# Mus musculus Rflna (Refilin-A) [Q7TS73]

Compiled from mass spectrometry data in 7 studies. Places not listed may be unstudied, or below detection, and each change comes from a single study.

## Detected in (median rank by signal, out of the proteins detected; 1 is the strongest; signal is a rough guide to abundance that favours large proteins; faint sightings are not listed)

MIN6 cells: no. 320 of 8300 (1 study)
glomerulus: no. 3300 of 7400 (2 studies, 1300 to 5400)
pancreatic islets: no. 3600 of 5900 (1 study)
kidney glomerulus: no. 4400 of 8800 (1 study)
mini-oocytes: no. 4200 of 6000 (1 study)
glomeruli: no. 5800 of 9700 (1 study)

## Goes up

postnatal day 5 vs day 2 [oocytes isolated from mouse ovaries]: quantified only in P5 (n=6)

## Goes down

4F mini-oocytes (day 21) vs in vivo fully grown oocytes [oocyte-like cells (mini-oocytes) induced in culture from mouse embryonic stem cells vs fully grown oocytes collected from ovaries of mice]: 1.6x (n=3)
8F mini-oocytes (day 21) vs in vivo fully grown oocytes [oocyte-like cells (mini-oocytes) induced in culture from mouse embryonic stem cells vs fully grown oocytes collected from ovaries of mice]: 1.7x (n=3)
beta-cell Vps41 knockout vs floxed control [pancreatic islets of female mice]: 4.2x (n=3)